== 3-phosphoshikimate 1-carboxyvinyltransferase (aroA), Mycobacterium tuberculosis ==

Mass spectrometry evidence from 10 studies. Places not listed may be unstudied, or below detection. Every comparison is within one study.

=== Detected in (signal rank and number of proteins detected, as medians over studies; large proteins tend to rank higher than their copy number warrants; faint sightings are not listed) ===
- cultured cells | rank 820 of 2100 (9 studies, middle half 580 to 910)

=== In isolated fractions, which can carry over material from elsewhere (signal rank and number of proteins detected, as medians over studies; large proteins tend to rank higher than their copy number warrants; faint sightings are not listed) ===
- cultured cells, culture medium | rank 200 of 730 (1 study)

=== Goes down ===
- culture filtrate of Mycobacterium tuberculosis clinical isolate S169 cultures | acid stress pH 4.5 vs pH 6.5 | 1.5-fold (n=3)